== Sus scrofa MYCBP – MYC binding protein ==

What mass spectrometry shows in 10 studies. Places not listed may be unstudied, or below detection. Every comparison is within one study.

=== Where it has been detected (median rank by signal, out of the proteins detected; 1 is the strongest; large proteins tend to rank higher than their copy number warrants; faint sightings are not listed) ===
- lung	rank 310 of 920 (1 study)
- fermented sausage (Sus scrofa with Lactococcus lactis)	rank 1000 of 1900 (1 study)
- sperm	rank 870 of 1300 (1 study)
- pancreatic ductal organoids	rank 2200 of 8300 (1 study)
- left ventricle	rank 2000 of 5000 (1 study)
- left atrium	rank 2200 of 5200 (1 study)
- right ventricle	rank 2200 of 5000 (1 study)
- peripheral blood mononuclear cells	rank 1700 of 2800 (1 study)
- longissimus dorsi muscle	rank 2300 of 5100 (1 study)
- granulosa cells	rank 2200 of 4300 (1 study)
- right atrium	rank 2500 of 5200 (1 study)
- pancreas	rank 3200 of 6900 (1 study)
- anterior pituitary cells	rank 3300 of 6400 (1 study)

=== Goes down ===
- 6 months vs 0 months old, large-body Lijiang pigs, in longissimus dorsi muscle of large-body Lijiang pigs: 1.6-fold (n=3)